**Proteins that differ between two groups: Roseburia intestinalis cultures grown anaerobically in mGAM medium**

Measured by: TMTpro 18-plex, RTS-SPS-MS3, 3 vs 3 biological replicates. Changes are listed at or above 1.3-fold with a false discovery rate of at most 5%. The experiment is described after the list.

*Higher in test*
Pantothenate synthetase (panC) [C7GCJ0]: 3.2-fold, 3/3 agree, q=4e-08; 3-methyl-2-oxobutanoate hydroxymethyltransferase (panB) [C7GCJ1]: 2.8-fold, 3/3 agree, q=3e-07; Peptidase C-terminal archaeal/bacterial domain-containing protein (ROSINTL182_09541) [C7GHX0]: 2.6-fold, 3/3 agree, q=8e-07; Uncharacterized protein (ROSINTL182_09542) [C7GHX1]: 1.9-fold, 3/3 agree, q=7e-07; Uncharacterized protein (ROSINTL182_09088) [C7GGM0]: 1.9-fold, 3/3 agree, q=7e-07; Stage 0 sporulation protein A homolog (ROSINTL182_06165) [C7G8E1]: 1.9-fold, 3/3 agree, q=3e-06; Alcohol dehydrogenase, iron-dependent (ROSINTL182_08428) [C7GES6]: 1.7-fold, 3/3 agree, q=5e-07; Uncharacterized protein (ROSINTL182_08619) [C7GFB4]: 1.7-fold, 3/3 agree, q=0.0004; ABC transporter, solute-binding protein (ROSINTL182_05456) [C7G6E3]: 1.7-fold, 3/3 agree, q=7e-06; Chromosome partition protein Smc (ROSINTL182_06217) [C7G8J1]: 1.6-fold, 3/3 agree, q=0.006; Uncharacterized protein (ROSINTL182_08187) [C7GE35]: 1.6-fold, 3/3 agree, q=0.0002; RNA pseudouridine synthase (ROSINTL182_06169) [C7G8E5]: 1.6-fold, 3/3 agree, q=0.001; Alpha amylase, catalytic domain protein (ROSINTL182_08825) [C7GFW9]: 1.6-fold, 3/3 agree, q=1e-06; Putative translation elongation factor G (ROSINTL182_09312) [C7GH91]: 1.6-fold, 3/3 agree, q=0.0001; ABC transporter, solute-binding protein (ROSINTL182_08190) [C7GE38]: 1.5-fold, 3/3 agree, q=0.006; Uncharacterized protein (ROSINTL182_08884) [C7GG24]: 1.5-fold, 3/3 agree, q=1e-05; Phosphocarrier, HPr family (ROSINTL182_07882) [C7GD81]: 1.5-fold, 3/3 agree, q=0.002; ABC transporter, ATP-binding protein (ROSINTL182_06127) [C7G8A3]: 1.5-fold, 3/3 agree, q=0.0002; Murein transglycosylase (ROSINTL182_09198) [C7GGX7]: 1.5-fold, 3/3 agree, q=2e-05; Alpha amylase, catalytic domain protein (ROSINTL182_05448) [C7G6D5]: 1.5-fold, 3/3 agree, q=0.0008; Glycosyl hydrolase family 3 N-terminal domain protein (ROSINTL182_07684) [C7GCP6]: 1.5-fold, 3/3 agree, q=8e-05; ISSag9, transposase family protein (ROSINTL182_06707) [C7G9X7]: 1.5-fold, 3/3 agree, q=0.005; Cell envelope-like function transcriptional attenuator common domain protein (ROSINTL182_05740) [C7G773]: 1.5-fold, 3/3 agree, q=4e-05; ABC transporter, solute-binding protein (ROSINTL182_08883) [C7GG23]: 1.5-fold, 3/3 agree, q=1e-05.
Bacteriocin-type signal sequence (ROSINTL182_07685) [C7GCP7]: 1.4-fold, 3/3 agree, q=0.0001; DUF5301 domain-containing protein (ROSINTL182_09699) [C7GIC7]: 1.4-fold, 3/3 agree, q=0.02; Stage 0 sporulation protein A homolog (ROSINTL182_08112) [C7GDW0]: 1.4-fold, 3/3 agree, q=0.03; Arabinose-binding protein (araN) [C7G8R2]: 1.4-fold, 3/3 agree, q=0.0009; Alpha-1,4 glucan phosphorylase (glgP) [C7G728]: 1.4-fold, 3/3 agree, q=0.0004; Alpha amylase, catalytic domain protein (ROSINTL182_08887) [C7GG27]: 1.4-fold, 3/3 agree, q=1e-05; SH3 domain protein (ROSINTL182_05068) [C7G5B1]: 1.4-fold, 3/3 agree, q=0.01; ABC transporter, ATP-binding protein (ROSINTL182_07550) [C7GCB5]: 1.4-fold, 3/3 agree, q=0.0002; Cold shock protein CspA (cspA) [C7GAG9]: 1.4-fold, 3/3 agree, q=0.005; Glycosyl hydrolase family 65, N-terminal domain protein (ROSINTL182_05453) [C7G6E0]: 1.4-fold, 3/3 agree, q=0.0002; Flagellar biosynthesis protein FlgM (ROSINTL182_06106) [C7G882]: 1.4-fold, 3/3 agree, q=0.0006; E1-E2 ATPase (ROSINTL182_06040) [C7G816]: 1.4-fold, 3/3 agree, q=0.001; Alpha amylase, catalytic domain protein (ROSINTL182_08763) [C7GFQ6]: 1.4-fold, 3/3 agree, q=0.004; Radical SAM domain protein (ROSINTL182_06312) [C7G8T6]: 1.4-fold, 3/3 agree, q=0.01; CLI_3235-class bacteriocin maturation radical SAM enzyme (ROSINTL182_09433) [C7GHL2]: 1.4-fold, 3/3 agree, q=0.0002; Hsp90 protein (ROSINTL182_08424) [C7GES2]: 1.4-fold, 3/3 agree, q=7e-05; Uronate isomerase (uxaC) [C7G7K6]: 1.4-fold, 3/3 agree, q=2e-05; ABC transporter, solute-binding protein (ROSINTL182_06677) [C7G9U7]: 1.4-fold, 3/3 agree, q=8e-05; Flagellin (ROSINTL182_08635) [C7GFD0]: 1.3-fold, 3/3 agree, q=0.002; TRAP transporter solute receptor, DctP family (ROSINTL182_06727) [C7G9Z7]: 1.3-fold, 3/3 agree, q=0.006; Inner membrane protein YeeR (ROSINTL182_06103) [C7G879]: 1.3-fold, 3/3 agree, q=0.04; PTS system, glucose subfamily, IIA component (ptbA) [C7GD79]: 1.3-fold, 3/3 agree, q=0.04; Ribosome hibernation promoting factor (raiA) [C7G8P2]: 1.3-fold, 3/3 agree, q=5e-05; ABC transporter, solute-binding protein (ROSINTL182_06382) [C7G906]: 1.3-fold, 3/3 agree, q=0.004.
Glycosyl hydrolase family 65 central catalytic domain protein (ROSINTL182_05451) [C7G6D8]: 1.3-fold, 3/3 agree, q=7e-05; Saccharopine dehydrogenase (LYS1) [C7GAJ7]: 1.3-fold, 3/3 agree, q=0.0002; 4-deoxy-L-threo-5-hexosulose-uronate ketol-isomerase (kduI) [C7G7K5]: 1.3-fold, 3/3 agree, q=0.0002; UDP-N-acetylenolpyruvoylglucosamine reductase (murB) [C7G5E3]: 1.3-fold, 3/3 agree, q=0.0007; Flavodoxin-like domain-containing protein (ROSINTL182_06424) [C7G947]: 1.3-fold, 3/3 agree, q=0.001; Flagellar hook-associated protein 2 C-terminal domain-containing protein (ROSINTL182_05217) [C7G5Q9]: 1.3-fold, 3/3 agree, q=6e-05; Beta-phosphoglucomutase (pgmB) [C7G6E5]: 1.3-fold, 3/3 agree, q=0.003; Radical SAM domain protein (ROSINTL182_07240) [C7GBF6]: 1.3-fold, 3/3 agree, q=0.0009.

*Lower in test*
Glycosyltransferase, group 2 family protein (ROSINTL182_05969) [C7G7U5]: 4.5-fold, 3/3 agree, q=4e-08; ABC transporter, ATP-binding protein (ROSINTL182_08775) [C7GFR8]: 2.8-fold, 3/3 agree, q=7e-07; 3-hydroxyacyl-[acyl-carrier-protein] dehydratase (fabZ) [C7G5K8]: 2.1-fold, 3/3 agree, q=8e-06; EDD domain protein, DegV family (ROSINTL182_06269) [C7G8P3]: 2.1-fold, 3/3 agree, q=2e-06; Putative iron-only hydrogenase system regulator (ROSINTL182_08416) [C7GER4]: 2-fold, 3/3 agree, q=1e-05; 3-oxoacyl-[acyl-carrier-protein] synthase 2 (fabF) [C7G5K9]: 1.9-fold, 3/3 agree, q=3e-06; Multifunctional fusion protein (accD) [C7G5K7]: 1.9-fold, 3/3 agree, q=1e-07; Uncharacterized protein (ROSINTL182_06091) [C7G867]: 1.9-fold, 3/3 agree, q=0.006; 3-oxoacyl-[acyl-carrier-protein] reductase (fabG) [C7G5L0]: 1.9-fold, 3/3 agree, q=4e-07; Malonyl CoA-acyl carrier protein transacylase (fabD) [C7G5L1]: 1.8-fold, 3/3 agree, q=3e-06; Acyl carrier protein (acpP) [C7G5L3]: 1.8-fold, 3/3 agree, q=7e-07; Glycosyltransferase, group 2 family protein (ROSINTL182_06554) [C7G9H5]: 1.8-fold, 3/3 agree, q=0.001; ATP synthase gamma chain (atpG) [C7GCQ5]: 1.7-fold, 3/3 agree, q=1e-05; 3-oxoacyl-[acyl-carrier-protein] synthase 3 (fabHA) [C7G5K6]: 1.7-fold, 3/3 agree, q=2e-05; Accessory gene regulator protein B (ROSINTL182_09279) [C7GH58]: 1.7-fold, 3/3 agree, q=8e-05; ATP synthase subunit beta (atpD) [C7GCQ4]: 1.7-fold, 3/3 agree, q=9e-06; Histidine kinase (ROSINTL182_06953) [C7GAM3]: 1.7-fold, 3/3 agree, q=2e-06; N5-carboxyaminoimidazole ribonucleotide mutase (purE) [C7G6K0]: 1.7-fold, 3/3 agree, q=1e-05; ATP synthase subunit b (atpF) [C7GCQ8]: 1.7-fold, 3/3 agree, q=4e-05; RNA methyltransferase, TrmH family, group 3 (ROSINTL182_08495) [C7GEZ2]: 1.6-fold, 3/3 agree, q=3e-05.
UPF0145 protein ROSINTL182_06843 (ROSINTL182_06843) [C7GAB3]: 1.6-fold, 3/3 agree, q=1e-05; Iron-only hydrogenase maturation rSAM protein HydG (hydG) [C7GER8]: 1.6-fold, 3/3 agree, q=6e-05; ATP synthase subunit c (atpE) [C7GCQ9]: 1.6-fold, 3/3 agree, q=0.0005; Hydrogenase maturation GTPase HydF (hydF) [C7GES0]: 1.6-fold, 3/3 agree, q=2e-05; Cytidylate kinase (ROSINTL182_08649) [C7GFE3]: 1.6-fold, 3/3 agree, q=0.0008; Serine acetyltransferase (cysE) [C7GEZ5]: 1.6-fold, 3/3 agree, q=0.0007; Uncharacterized protein (ROSINTL182_08421) [C7GER9]: 1.6-fold, 3/3 agree, q=0.0007; Cysteine--tRNA ligase (cysS) [C7GEZ4]: 1.6-fold, 3/3 agree, q=2e-05; ABC transporter, ATP-binding protein (ROSINTL182_06251) [C7G8M5]: 1.6-fold, 3/3 agree, q=0.008; Oleate hydratase (ROSINTL182_06293) [C7G8R7]: 1.5-fold, 3/3 agree, q=0.0007; Histidine kinase (ROSINTL182_06369) [C7G8Z3]: 1.5-fold, 3/3 agree, q=7e-06; Mini-ribonuclease 3 (mrnC) [C7GEZ3]: 1.5-fold, 3/3 agree, q=0.0002; Phosphoenolpyruvate-dependent sugar phosphotransferase system, EIIA 2 (ROSINTL182_05285) [C7G5X6]: 1.5-fold, 3/3 agree, q=0.02; Basic membrane protein (ROSINTL182_07834) [C7GD32]: 1.5-fold, 3/3 agree, q=0.001; RecBCD enzyme subunit RecD (ROSINTL182_07296) [C7GBL2]: 1.5-fold, 3/3 agree, q=0.02; Phosphoribosylformylglycinamidine synthase (ROSINTL182_08040) [C7GDN9]: 1.5-fold, 3/3 agree, q=2e-05; Negative regulator of flagellin synthesis (flgM) [C7GBI4]: 1.4-fold, 3/3 agree, q=0.03; Tagatose-6-phosphate kinase (pfkB) [C7G5X7]: 1.4-fold, 3/3 agree, q=0.04; ABC transporter, ATP-binding protein (ROSINTL182_07832) [C7GD31]: 1.4-fold, 3/3 agree, q=0.003; IMP cyclohydrolase-like protein (ROSINTL182_08477) [C7GEX5]: 1.4-fold, 3/3 agree, q=0.003.
DUF1700 domain-containing protein (ROSINTL182_05488) [C7G6H5]: 1.4-fold, 3/3 agree, q=0.0008; BIG2 domain-containing protein (ROSINTL182_08110) [C7GDV8]: 1.4-fold, 3/3 agree, q=0.03; Seryl-tRNA synthetase (serS) [C7G6M6]: 1.3-fold, 3/3 agree, q=2e-05; Stage 0 sporulation protein A homolog (ROSINTL182_06370) [C7G8Z4]: 1.3-fold, 3/3 agree, q=0.005; AICARFT/IMPCHase bienzyme (ROSINTL182_08475) [C7GEX3]: 1.3-fold, 3/3 agree, q=8e-05; Branched-chain amino acid ABC transporter, permease protein (ROSINTL182_09042) [C7GGH4]: 1.3-fold, 3/3 agree, q=0.02; ABC transporter, ATP-binding protein (ROSINTL182_06038) [C7G814]: 1.3-fold, 3/3 agree, q=0.004; SGNH_hydro domain-containing protein (ROSINTL182_08076) [C7GDS4]: 1.3-fold, 3/3 agree, q=0.03; Stage 0 sporulation protein A homolog (ROSINTL182_08877) [C7GG17]: 1.3-fold, 3/3 agree, q=0.05; Repeat protein (ROSINTL182_06253) [C7G8M7]: 1.3-fold, 3/3 agree, q=0.0001; HDIG domain protein (ROSINTL182_05465) [C7G6F2]: 1.3-fold, 3/3 agree, q=0.02; H-NS histone family protein (ROSINTL182_09274) [C7GH53]: 1.3-fold, 3/3 agree, q=8e-05.

The two groups: duloxetine plus isosteviol vs DMSO control. The antidepressant duloxetine and the stevia-derived sweetener component isosteviol together inhibit Roseburia intestinalis growth more than expected from either compound alone. Exponentially growing anaerobic cultures were split, and one portion was exposed to 50 µM of each compound together for four hours. It was compared with a portion from the same preculture that received DMSO vehicle.

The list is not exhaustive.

Type II fatty acid synthesis enzymes (FabZ, FabF, FabG, FabD, FabH, AccD) and acyl carrier protein fall about two-fold. F-type ATP synthase subunits and the hydrogenase maturation proteins HydG and HydF also decrease, while the pantothenate enzymes PanC and PanB rise about three-fold. The fatty acid synthesis, ATP synthase and pantothenate proteins move in the same direction, less strongly, with duloxetine alone, and part of the pattern resembles freshly diluted cells, suggesting a contribution from slowed growth.